== EGM_09319, Karyopherin beta-2b in Macaca fascicularis ==

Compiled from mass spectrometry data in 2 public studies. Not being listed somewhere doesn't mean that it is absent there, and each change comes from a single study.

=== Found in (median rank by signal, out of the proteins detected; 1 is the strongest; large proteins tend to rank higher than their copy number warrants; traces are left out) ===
  cerebral cortex  no. 1600 of 5300 (1 study)
  spinal cord  no. 2100 of 5200 (1 study)
  liver  no. 2900 of 4300 (1 study)